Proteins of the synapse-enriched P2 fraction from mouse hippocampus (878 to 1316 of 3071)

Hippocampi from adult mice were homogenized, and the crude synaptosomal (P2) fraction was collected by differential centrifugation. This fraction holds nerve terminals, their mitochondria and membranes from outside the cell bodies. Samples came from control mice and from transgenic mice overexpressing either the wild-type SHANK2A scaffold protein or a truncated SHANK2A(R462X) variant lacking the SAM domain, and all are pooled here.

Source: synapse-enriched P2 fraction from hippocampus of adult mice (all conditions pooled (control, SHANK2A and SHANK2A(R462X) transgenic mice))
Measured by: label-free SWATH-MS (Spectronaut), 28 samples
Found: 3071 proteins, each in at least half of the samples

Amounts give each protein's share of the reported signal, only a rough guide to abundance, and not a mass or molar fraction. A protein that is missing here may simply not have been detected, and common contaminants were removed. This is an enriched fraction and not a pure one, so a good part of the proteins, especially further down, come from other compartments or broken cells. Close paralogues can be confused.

Cab39: 0.016%, annotated in: cytoplasm; Erlin2: 0.016%, annotated in: endoplasmic reticulum; Cops2: 0.016%, annotated in: cytoplasm and nucleus; Tmx2: 0.016%, annotated in: endoplasmic reticulum and mitochondrion; Dnaja3: 0.016%, annotated in: mitochondrion and cytoplasm; Wdr7: 0.016%; Agap2: 0.016%, annotated in: cytoplasm and nucleus; Lasp1: 0.016%, annotated in: cytoplasm and cell cortex; Eci1: 0.016%, annotated in: mitochondrion; Hdhd2: 0.016%; Itpr1: 0.016%, annotated in: endoplasmic reticulum and cytoplasmic vesicle; Pals2: 0.016%, annotated in: membrane; Syt3: 0.016%, annotated in: cell membrane and cytoplasmic vesicle; Snx3: 0.016%, annotated in: early endosome and cytoplasmic vesicle; Arhgdia: 0.016%, annotated in: cytoplasm; Kcnj10: 0.016%, annotated in: membrane and basolateral cell membrane.
Slc12a2: 0.016%, annotated in: basolateral cell membrane; Plxna1: 0.016%, annotated in: cell membrane; Ttc7b: 0.016%, annotated in: cytoplasm and cytosol; Psma6: 0.015%, annotated in: cytoplasm and nucleus; Mtnd5: 0.015%, annotated in: mitochondrion; Nipsnap3b: 0.015%, annotated in: cytoplasm and cytosol; Elavl2/Elavl4: 0.015%; Comtd1: 0.015%, annotated in: membrane; Pdk3: 0.015%, annotated in: mitochondrion; Ddx6: 0.015%, annotated in: cytoplasm and p-body; Myh9: 0.015%, annotated in: cytoplasm and cytoskeleton; Scp2: 0.015%, annotated in: cytoplasm and peroxisome; Pa2g4: 0.015%, annotated in: cytoplasm and nucleus; Fkbp8: 0.015%, annotated in: mitochondrion; Rnf14: 0.015%, annotated in: cytoplasm and nucleus; Dpysl5: 0.015%, annotated in: cytoplasm.
Sort1: 0.015%, annotated in: Golgi and endosome membrane; Ssr1: 0.015%, annotated in: endoplasmic reticulum; Arfgap1: 0.015%, annotated in: cytoplasm and Golgi; Pdk2: 0.015%, annotated in: mitochondrion; Rasal1: 0.015%; Cpne1: 0.015%, annotated in: nucleus and cytoplasm; Rab5b: 0.015%, annotated in: cell membrane and early endosome membrane; Pcyox1: 0.015%, annotated in: lysosome; Phyhip: 0.015%; Cmtm5: 0.015%, annotated in: membrane; Farsa: 0.015%, annotated in: cytoplasm; Sri: 0.015%, annotated in: cytoplasm and sarcoplasmic reticulum membrane; Tm9sf2: 0.015%, annotated in: endosome membrane and Golgi; Scg2: 0.015%, annotated in: secreted; Dgkb: 0.015%, annotated in: postsynaptic cell membrane and cell membrane; Micu3: 0.015%, annotated in: mitochondrion.
Lypla1: 0.015%, annotated in: cytoplasm and cell membrane; Ak4: 0.015%, annotated in: mitochondrion; Micos13: 0.015%, annotated in: mitochondrion; Gria3: 0.015%, annotated in: cell membrane and postsynaptic cell membrane; Pip5k1c: 0.015%, annotated in: cell membrane and endomembrane system; Timm13: 0.015%, annotated in: mitochondrion; Aldh1l1: 0.014%, annotated in: cytoplasm and cytosol; Rpl32: 0.014%, annotated in: cytoplasm; Hapln4: 0.014%, annotated in: secreted and extracellular space; Nipsnap2: 0.014%, annotated in: mitochondrion and cytoplasm; Ptprd: 0.014%, annotated in: membrane; Cask: 0.014%, annotated in: nucleus and cytoplasm; Cacng8: 0.014%, annotated in: cell membrane and postsynaptic density membrane; Mtco1: 0.014%, annotated in: mitochondrion; Ddx1: 0.014%, annotated in: nucleus and cytoplasm; Rtcb: 0.014%, annotated in: nucleus and cytoplasm.
Rheb: 0.014%, annotated in: endomembrane system and lysosome; Timm9: 0.014%, annotated in: mitochondrion; Abi2: 0.014%, annotated in: cell projection and lamellipodium; Cspg5: 0.014%, annotated in: cell membrane and synaptic cell membrane; Atad1: 0.014%, annotated in: mitochondrion and peroxisome; Hspa1a/Hspa1b: 0.014%, annotated in: cytoplasm and nucleus; Itm2c: 0.014%, annotated in: lysosome and cell membrane; Mrpl12: 0.014%, annotated in: mitochondrion; Ass1: 0.014%, annotated in: cytoplasm and cytosol; Src: 0.014%, annotated in: cell membrane and mitochondrion; Mpdu1: 0.014%, annotated in: membrane; Abhd12: 0.014%, annotated in: endoplasmic reticulum and mitochondrion; Ptpra: 0.014%, annotated in: cell membrane and cell junction; Ube2l3: 0.014%, annotated in: nucleus and cytoplasm; Rab5c: 0.014%, annotated in: cell membrane and early endosome membrane; Svip: 0.014%, annotated in: membrane and smooth endoplasmic reticulum membrane.
Hacd3: 0.014%, annotated in: endoplasmic reticulum; Chchd3: 0.014%, annotated in: mitochondrion and cytoplasm; Chchd6: 0.014%, annotated in: mitochondrion; Gabrb3: 0.014%, annotated in: postsynaptic cell membrane and cell membrane; Dlgap3: 0.014%, annotated in: cell membrane and postsynaptic density; Cacnb1: 0.014%, annotated in: cell membrane and sarcolemma; Cox5a: 0.014%, annotated in: mitochondrion; Gabbr1: 0.014%, annotated in: cell membrane and postsynaptic cell membrane; Camk2d: 0.014%, annotated in: cell membrane and sarcolemma; Acadm: 0.014%, annotated in: mitochondrion; Efr3b: 0.014%, annotated in: cell membrane and cytoplasm; Hnrnpa1: 0.013%, annotated in: nucleus and cytoplasm; Acot2/Acot1: 0.013%, annotated in: mitochondrion; Psmb1: 0.013%, annotated in: cytoplasm and nucleus; Hnrnpu: 0.013%, annotated in: nucleus and chromosome; Fam136a: 0.013%.
Grpel1: 0.013%, annotated in: mitochondrion; Lin7b: 0.013%, annotated in: cell membrane and basolateral cell membrane; Cpne7: 0.013%, annotated in: cytoplasm and nucleus; Kcna1: 0.013%, annotated in: cell membrane and cell projection; Wasl: 0.013%, annotated in: cytoplasm and cytoskeleton; Snph: 0.013%, annotated in: membrane and synapse; Kif1a: 0.013%, annotated in: cytoplasm and cytoskeleton; Acad9: 0.013%, annotated in: mitochondrion; Rgs7: 0.013%, annotated in: cytoplasm and cytosol; Gng10: 0.013%, annotated in: cell membrane; Shisa6: 0.013%, annotated in: postsynaptic density membrane; Unc13a: 0.013%, annotated in: cytoplasm and cell membrane; Hspa4l: 0.013%, annotated in: cytoplasm and nucleus; Gpx4: 0.013%, annotated in: mitochondrion and cytoplasm; Fn3krp: 0.013%; Tmed2: 0.013%, annotated in: cytoplasmic vesicle membrane and cytoplasmic vesicle.
Mtx2: 0.013%, annotated in: mitochondrion; Mgst3: 0.013%, annotated in: mitochondrion; Ptges3: 0.013%, annotated in: cytoplasm; Dynll1: 0.013%, annotated in: cytoplasm and cytoskeleton; Csnk1d: 0.013%, annotated in: cytoplasm and nucleus; Mag: 0.013%, annotated in: cell membrane and membrane raft; Acsbg1: 0.013%, annotated in: cytoplasm and cytoplasmic vesicle; Rims1: 0.013%, annotated in: cell membrane and synapse; Ppp1r7: 0.013%, annotated in: nucleus; Ndufs5: 0.013%, annotated in: mitochondrion; Ncs1: 0.013%, annotated in: Golgi and postsynaptic density; Grhpr: 0.013%; Thsd7a: 0.013%, annotated in: cell membrane and cell projection; Hmox2: 0.013%, annotated in: microsome membrane and endoplasmic reticulum; Pacs1: 0.013%, annotated in: Golgi; Mthfd1l: 0.013%, annotated in: mitochondrion.
Sms: 0.013%; Pdia4: 0.013%, annotated in: endoplasmic reticulum and melanosome; Lamtor2: 0.013%, annotated in: late endosome membrane and lysosome; Dbn1: 0.013%, annotated in: cytoplasm and cell projection; Psma3: 0.013%, annotated in: cytoplasm and nucleus; Nectin1: 0.013%, annotated in: cell membrane and cell junction; Rpl3: 0.013%, annotated in: nucleus and nucleolus; Pakap: 0.013%, annotated in: apical cell membrane; Hspa2: 0.013%, annotated in: cytoplasm and cytoskeleton; Naxe: 0.013%, annotated in: mitochondrion and secreted; Bcs1l: 0.013%, annotated in: mitochondrion; Cttn: 0.013%, annotated in: cytoplasm and cytoskeleton; Ppm1e: 0.013%, annotated in: nucleus and cytoplasm; Calb1: 0.013%; Rps7: 0.013%, annotated in: cytoplasm and cytoskeleton; Entpd2: 0.013%, annotated in: cell membrane.
Gsk3a: 0.013%; Cndp2: 0.013%, annotated in: cytoplasm; Rab1b: 0.013%, annotated in: cytoplasm and membrane; Syncrip: 0.013%, annotated in: nucleus and nucleoplasm; Cnksr2: 0.013%, annotated in: cytoplasm and membrane; Vps45: 0.013%, annotated in: Golgi and endosome membrane; Slc6a17: 0.013%, annotated in: cytoplasmic vesicle and secretory vesicle; Acadl: 0.013%, annotated in: mitochondrion; Kiaa1671: 0.012%; Get3: 0.012%, annotated in: cytoplasm and endoplasmic reticulum; Cntnap2: 0.012%, annotated in: membrane and cell projection; Cyp46a1: 0.012%, annotated in: endoplasmic reticulum and microsome membrane; Aldh1b1: 0.012%, annotated in: mitochondrion; Mrpl4: 0.012%, annotated in: mitochondrion; Atp6v1f: 0.012%, annotated in: cytoplasmic vesicle and secretory vesicle; Ppme1: 0.012%.
Ppp2r2a: 0.012%; Cdc37: 0.012%, annotated in: cytoplasm; Mars1: 0.012%, annotated in: cytoplasm and cytosol; Slc6a7: 0.012%, annotated in: synaptic cell membrane; Csnk2b: 0.012%, annotated in: nucleus; Adgrl1: 0.012%, annotated in: cell membrane and cell projection; Slk: 0.012%, annotated in: cytoplasm; Tecr: 0.012%, annotated in: endoplasmic reticulum; C1qb: 0.012%, annotated in: secreted and cell surface; Rab23: 0.012%, annotated in: cell membrane and cytoplasm; Trim2: 0.012%, annotated in: cytoplasm; Agpat1: 0.012%, annotated in: endoplasmic reticulum; Dync1li1: 0.012%, annotated in: cytoplasm and chromosome; Ppp1r9a: 0.012%; Ola1: 0.012%, annotated in: cytoplasm and nucleus; Tmed10: 0.012%, annotated in: endoplasmic reticulum and Golgi.
Cct7: 0.012%, annotated in: cytoplasm; Slc25a18: 0.012%, annotated in: mitochondrion; Stx12: 0.012%, annotated in: endosome membrane and Golgi; Wdr37: 0.012%, annotated in: cytoplasm and nucleus; Lrrc4b: 0.012%, annotated in: membrane and presynaptic cell membrane; Arl15: 0.012%; Ccny: 0.012%, annotated in: cell membrane; Armc10: 0.012%, annotated in: endoplasmic reticulum and mitochondrion; Dlg1: 0.012%, annotated in: cell membrane and basolateral cell membrane; Septin2: 0.012%, annotated in: cytoplasm and cytoskeleton; Fabp3: 0.012%, annotated in: cytoplasm; Add3: 0.012%, annotated in: cytoplasm and cytoskeleton; Hebp1: 0.012%, annotated in: cytoplasm; Hycc2: 0.012%, annotated in: cytoplasm and cytosol; Coq9: 0.012%, annotated in: mitochondrion; Clybl: 0.012%, annotated in: mitochondrion.
Atp9a: 0.012%, annotated in: early endosome membrane and recycling endosome membrane; Gng13: 0.012%, annotated in: cell membrane; Esd: 0.012%, annotated in: cytoplasm and cytoplasmic vesicle; Map2k1: 0.012%, annotated in: cytoplasm and cytoskeleton; Rab3c: 0.012%, annotated in: cell membrane; Ctsb: 0.012%, annotated in: lysosome and melanosome; Celf2: 0.012%, annotated in: nucleus and cytoplasm; Akr1b10: 0.012%; Vti1b: 0.012%, annotated in: early endosome membrane and late endosome membrane; Coro2b: 0.012%, annotated in: cytoplasm and cytoskeleton; Olfm1: 0.012%, annotated in: secreted and synapse; Slc9a1: 0.012%, annotated in: cell membrane and basolateral cell membrane; Gabarapl2: 0.012%, annotated in: cytoplasmic vesicle and autophagosome; Nap1l1: 0.012%, annotated in: nucleus and cytoplasm; Kif5a: 0.012%, annotated in: cytoplasm and perinuclear region; Tf: 0.012%, annotated in: secreted.
Grm2: 0.012%, annotated in: cell membrane and synapse; Acan: 0.012%, annotated in: secreted and extracellular space; Cd82: 0.012%, annotated in: cell membrane and cytoplasmic vesicle; Tm9sf3: 0.012%, annotated in: membrane; Stxbp5: 0.012%, annotated in: cytoplasm and cell membrane; Arl8a: 0.012%, annotated in: late endosome membrane and lysosome; Fbxo41: 0.012%; Ppp1ca: 0.012%, annotated in: cytoplasm and nucleus; Wfs1: 0.012%, annotated in: endoplasmic reticulum and cytoplasmic vesicle; Ppfia3: 0.011%, annotated in: cytoplasm and cytoplasmic vesicle; Lman2: 0.011%, annotated in: Golgi; Psph: 0.011%, annotated in: cytoplasm and cytosol; Gas7: 0.011%, annotated in: cytoplasm; Ivd: 0.011%, annotated in: mitochondrion; Apc: 0.011%, annotated in: cell junction and adherens junction; Kalrn: 0.011%, annotated in: cytoplasm and cytoskeleton.
Tmod2: 0.011%, annotated in: cytoplasm and cytoskeleton; Cacybp: 0.011%, annotated in: nucleus and cytoplasm; Kif5c: 0.011%, annotated in: cytoplasm and cytoskeleton; Ggt7: 0.011%, annotated in: membrane; Shisa4: 0.011%, annotated in: membrane; Cacna1e: 0.011%, annotated in: membrane; Rpl7a: 0.011%, annotated in: cytoplasm; Plec: 0.011%, annotated in: cytoplasm and cytoskeleton; Prmt1: 0.011%, annotated in: nucleus and nucleoplasm; Smap1: 0.011%, annotated in: cell membrane; Hsd17b11: 0.011%, annotated in: endoplasmic reticulum and lipid droplet; C2cd2l: 0.011%, annotated in: endoplasmic reticulum and cell membrane; Cops7a: 0.011%, annotated in: cytoplasm and nucleus; Slc25a27: 0.011%, annotated in: mitochondrion and cell projection; Psmb7: 0.011%, annotated in: cytoplasm and nucleus; Ptk2b: 0.011%, annotated in: cytoplasm and perinuclear region.
Scrn1: 0.011%, annotated in: cytoplasm; Fundc2: 0.011%, annotated in: mitochondrion and nucleus; Kpnb1: 0.011%, annotated in: cytoplasm and nucleus; Mtcl3: 0.011%, annotated in: membrane; Idh1: 0.011%, annotated in: cytoplasm and cytosol; Cbr3: 0.011%, annotated in: cytoplasm; L2hgdh: 0.011%, annotated in: mitochondrion; Hibch: 0.011%, annotated in: mitochondrion; Bcat1: 0.011%, annotated in: cytoplasm; Kiaa1549: 0.011%, annotated in: membrane and cell projection; Lap3: 0.011%, annotated in: cytoplasm; Lrrtm1: 0.011%, annotated in: cell membrane and postsynaptic cell membrane; Dnaja1: 0.011%, annotated in: membrane and cytoplasm; Dnajc11: 0.011%, annotated in: mitochondrion; Gna11: 0.011%, annotated in: cell membrane and cytoplasm; Sdcbp: 0.011%, annotated in: cell junction and focal adhesion.
Cdh13: 0.011%, annotated in: cell membrane and cytoplasm; Pafah1b1: 0.011%, annotated in: cytoplasm and cytoskeleton; Ppp2r5e: 0.011%, annotated in: cytoplasm; Phf24: 0.011%; Rab1a: 0.011%, annotated in: Golgi and endoplasmic reticulum; Slc25a25: 0.011%, annotated in: mitochondrion; Csrp1: 0.011%, annotated in: nucleus; Acsl1: 0.011%, annotated in: mitochondrion and peroxisome; Usp46/Usp12: 0.011%, annotated in: cytoplasm; Kctd16: 0.011%, annotated in: presynaptic cell membrane and postsynaptic cell membrane; Abcd3: 0.011%, annotated in: peroxisome; Dclk2: 0.011%, annotated in: cytoplasm and cytoskeleton; Rps15: 0.011%, annotated in: cytoplasm; Pycr2: 0.011%, annotated in: cytoplasm and mitochondrion; Dgkg: 0.011%, annotated in: membrane and cytoplasm; Pccb: 0.011%, annotated in: mitochondrion.
Nlgn3: 0.011%, annotated in: cell membrane and synapse; Stoml2: 0.011%, annotated in: cell membrane and mitochondrion; Aldh3a2: 0.011%, annotated in: membrane and microsome membrane; Kcnq2: 0.011%, annotated in: cell membrane; Tom1l2: 0.011%; Ddx5: 0.011%, annotated in: nucleus and nucleolus; Cpne8/Cpne9: 0.011%; Coa3: 0.011%, annotated in: mitochondrion; Gars1: 0.011%, annotated in: cytoplasm and mitochondrion; Ahsa1: 0.011%, annotated in: cytoplasm and cytosol; Asah1: 0.011%, annotated in: lysosome and secreted; Chrm1: 0.011%, annotated in: cell membrane and postsynaptic cell membrane; Acaa2: 0.011%, annotated in: mitochondrion; Rap2a: 0.01%, annotated in: midbody and cell projection; Dars1: 0.01%, annotated in: cytoplasm; GOLGA7B: 0.01%, annotated in: cell membrane and Golgi.
Ssr4: 0.01%, annotated in: endoplasmic reticulum; Rpl21: 0.01%, annotated in: cytoplasm and cytosol; Oxr1: 0.01%, annotated in: mitochondrion and nucleus; Hint2: 0.01%, annotated in: mitochondrion; Eif5a: 0.01%, annotated in: cytoplasm and nucleus; Rab33a/Rab33b: 0.01%, annotated in: cell membrane; Actn4: 0.01%, annotated in: nucleus and cytoplasm; Cachd1: 0.01%, annotated in: membrane; Akr1b1: 0.01%, annotated in: cytoplasm; Txnl1: 0.01%, annotated in: cytoplasm and nucleus; Adcy5: 0.01%, annotated in: cell membrane and cell projection; Efhd2: 0.01%, annotated in: membrane raft; Astn1: 0.01%, annotated in: cell membrane and perikaryon; Mob4: 0.01%, annotated in: cytoplasm and perinuclear region; Rasgrp2: 0.01%, annotated in: cytoplasm and cytosol; Lamtor3: 0.01%, annotated in: late endosome membrane.
Twf2: 0.01%, annotated in: cytoplasm and cytoskeleton; Fam120c: 0.01%; Sptb: 0.01%, annotated in: cytoplasm and cytoskeleton; Nars1: 0.01%, annotated in: cytoplasm; Them6: 0.01%, annotated in: secreted; Pdcd6ip: 0.01%, annotated in: cytoplasm and cytosol; Rps21: 0.01%, annotated in: cytoplasm and cytosol; Eef1d: 0.01%, annotated in: nucleus; Itpka: 0.01%, annotated in: cytoplasm and cytoskeleton; Ndufaf4: 0.01%, annotated in: mitochondrion and membrane; Fyn: 0.01%, annotated in: cytoplasm and nucleus; Psmc5: 0.01%, annotated in: cytoplasm and nucleus; Rab4b: 0.0099%, annotated in: cell membrane and early endosome membrane; Ap1g1: 0.0099%, annotated in: Golgi and cytoplasmic vesicle; Gps1: 0.0099%, annotated in: cytoplasm and nucleus; Dbt: 0.0098%, annotated in: mitochondrion.
Snta1: 0.0098%, annotated in: cell membrane and sarcolemma; Pak1: 0.0098%, annotated in: cytoplasm and cell junction; Dlgap2: 0.0098%, annotated in: cell membrane and postsynaptic density; Unc5a: 0.0098%, annotated in: cell membrane and membrane raft; Timm44: 0.0098%, annotated in: mitochondrion; C2cd4c: 0.0097%; Srr: 0.0097%; Bckdha: 0.0097%, annotated in: mitochondrion; Mtx3: 0.0097%; Ntrk2: 0.0097%, annotated in: cell membrane and endosome membrane; Capn5: 0.0097%; Rpn2: 0.0097%, annotated in: endoplasmic reticulum; Arhgap1: 0.0097%, annotated in: cytoplasm; Macf1: 0.0097%, annotated in: cytoplasm and cytoskeleton; Tfam: 0.0096%, annotated in: mitochondrion and nucleus; Tomm34: 0.0096%, annotated in: cytoplasm and mitochondrion.
Psma4: 0.0096%, annotated in: cytoplasm and nucleus; Yars1: 0.0096%, annotated in: cytoplasm and nucleus; Vma21: 0.0096%, annotated in: endoplasmic reticulum and cytoplasmic vesicle; Taldo1: 0.0096%, annotated in: nucleus and cytoplasm; Timm29: 0.0095%, annotated in: mitochondrion; Esyt1: 0.0095%, annotated in: endoplasmic reticulum and cell membrane; Sbf1: 0.0095%, annotated in: cytoplasm and perinuclear region; Oat: 0.0095%, annotated in: mitochondrion; Anp32a: 0.0095%, annotated in: nucleus and cytoplasm; Slc27a4: 0.0095%, annotated in: endoplasmic reticulum; Lin7c: 0.0095%, annotated in: cell membrane and basolateral cell membrane; Psma2: 0.0094%, annotated in: cytoplasm and nucleus; Znf365: 0.0094%, annotated in: cytoplasm and cytoskeleton; Farp1: 0.0094%, annotated in: cell membrane and synapse; Acad8: 0.0094%, annotated in: mitochondrion; Twf1: 0.0094%, annotated in: cytoplasm and cytoskeleton.
Pcdhgc5: 0.0094%; Rmdn3: 0.0093%, annotated in: mitochondrion and cytoplasm; Usp14: 0.0093%, annotated in: cytoplasm and cell membrane; Emc1: 0.0093%, annotated in: endoplasmic reticulum; Pip4k2a: 0.0093%, annotated in: cell membrane and nucleus; Pdk1: 0.0093%, annotated in: mitochondrion; Ahcy: 0.0093%, annotated in: cytoplasm and melanosome; Alg2: 0.0093%, annotated in: endoplasmic reticulum; Sparcl1: 0.0093%, annotated in: secreted and extracellular space; Chp1: 0.0093%, annotated in: nucleus and cytoplasm; Ampd2: 0.0093%; Grb2: 0.0093%, annotated in: nucleus and cytoplasm; Ddb1: 0.0093%, annotated in: cytoplasm and nucleus; Slc25a46: 0.0093%, annotated in: mitochondrion; Rab39b: 0.0093%, annotated in: cell membrane and cytoplasmic vesicle membrane; Ctnna1: 0.0092%, annotated in: cytoplasm and cytoskeleton.
Wdr13: 0.0092%, annotated in: nucleus; Psmc2: 0.0092%, annotated in: cytoplasm; Cpt1c: 0.0092%, annotated in: synapse and cell projection; Prkca: 0.0092%, annotated in: cytoplasm and cell membrane; Pex5l: 0.0092%, annotated in: cytoplasm and membrane; Cacnb4: 0.0092%; Stt3a: 0.0092%, annotated in: endoplasmic reticulum; Ptrh2: 0.0092%, annotated in: mitochondrion; Pef1: 0.0092%, annotated in: cytoplasm and endoplasmic reticulum; Ddhd2: 0.0092%, annotated in: cytoplasm and cytosol; Prodh: 0.0092%, annotated in: mitochondrion; Abcb8: 0.0091%, annotated in: mitochondrion; Tardbp: 0.0091%, annotated in: nucleus and cytoplasm; App: 0.0091%, annotated in: cell membrane and membrane; Ndrg4: 0.0091%, annotated in: cytoplasm and cytosol; Armc1: 0.0091%, annotated in: cytoplasm and mitochondrion.
Syt2: 0.009%, annotated in: cytoplasmic vesicle and secretory vesicle; Abhd16a: 0.009%, annotated in: membrane; Coq6: 0.009%, annotated in: mitochondrion and Golgi; Hibadh: 0.009%, annotated in: mitochondrion; Cyb5a: 0.009%, annotated in: endoplasmic reticulum and microsome membrane; Ptpn11: 0.009%, annotated in: cytoplasm; Phyhipl: 0.009%; Eif1: 0.009%, annotated in: cytoplasm; Mpst: 0.009%, annotated in: cytoplasm and mitochondrion; Cap2: 0.009%, annotated in: cell membrane; Nfu1: 0.009%, annotated in: mitochondrion and cytoplasm; Ak5: 0.0089%, annotated in: cytoplasm; Eif4g3: 0.0089%; Etf1: 0.0089%, annotated in: cytoplasm; Glod4: 0.0089%, annotated in: mitochondrion; Pdp1: 0.0088%, annotated in: mitochondrion.
Vps18: 0.0088%, annotated in: late endosome membrane and lysosome; Map4: 0.0088%, annotated in: cytoplasm and cytoskeleton; Git1: 0.0088%, annotated in: cytoplasm and presynapse; Shisa7: 0.0087%, annotated in: postsynaptic density membrane; Prickle2: 0.0087%, annotated in: nucleus; Elavl3: 0.0087%; Abr: 0.0087%, annotated in: cell projection and dendritic spine; Rplp1: 0.0087%; Acadvl: 0.0087%, annotated in: mitochondrion; Tsg101: 0.0087%, annotated in: cytoplasm and early endosome membrane; Grm7: 0.0087%, annotated in: cell membrane; Dctn1: 0.0087%, annotated in: cytoplasm and cytoskeleton; Sec23a: 0.0087%, annotated in: cytoplasmic vesicle and copii-coated vesicle membrane; Nefh: 0.0087%, annotated in: cytoplasm and cytoskeleton; Vta1: 0.0086%, annotated in: cytoplasm and endosome membrane; Anxa11: 0.0086%, annotated in: cytoplasm and melanosome.
Ykt6: 0.0086%, annotated in: cytoplasm and cytosol; Arl3: 0.0086%, annotated in: Golgi and cytoplasm; Brinp1: 0.0086%, annotated in: cytoplasm; Grm5: 0.0086%, annotated in: cell membrane; Sorcs2: 0.0086%, annotated in: cell membrane and cell projection; Opa3: 0.0086%, annotated in: mitochondrion; Tmem30a: 0.0086%, annotated in: membrane and cell membrane; Cat: 0.0086%, annotated in: peroxisome; Pgam5: 0.0086%, annotated in: mitochondrion; Slc22a17: 0.0086%, annotated in: cell membrane and vacuole; Kbtbd11: 0.0085%; Csnk2a2: 0.0085%, annotated in: nucleus and cytoplasm; Eps15l1: 0.0085%, annotated in: cell membrane and nucleus; Cops3: 0.0085%, annotated in: cytoplasm and nucleus; Lgalsl: 0.0085%; Ddx19a: 0.0085%, annotated in: cytoplasm and nucleus.
Pip4k2c: 0.0085%, annotated in: endoplasmic reticulum and cytoplasm; RTRAF: 0.0085%, annotated in: nucleus and cytoplasm; Ckap4: 0.0085%, annotated in: endoplasmic reticulum and cell membrane; Mogs: 0.0085%, annotated in: endoplasmic reticulum; Rimbp2: 0.0084%, annotated in: cell membrane and synapse; Ubqln2: 0.0084%, annotated in: cytoplasm and nucleus; Ethe1: 0.0084%, annotated in: cytoplasm and nucleus.